Title: SUS4 – Sucrose synthase 4 in Oryza sativa

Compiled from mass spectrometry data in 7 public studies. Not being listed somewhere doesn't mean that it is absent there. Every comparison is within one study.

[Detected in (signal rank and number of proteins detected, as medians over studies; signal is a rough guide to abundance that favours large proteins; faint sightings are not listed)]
  seedling  #990 of 4200 (1 study)
  leaf (Oryza sativa with Magnaporthe oryzae)  #900 of 2300 (1 study)
  leaf  #1700 of 6200 (5 studies, 820 to 2600)
  shoot (Oryza sativa with Rhizoctonia solani)  #1900 of 4300 (1 study)
  shoot  #2000 of 4300 (1 study)

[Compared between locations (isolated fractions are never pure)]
  seed vs leaf — Oryza sativa — 24-fold higher (n=3)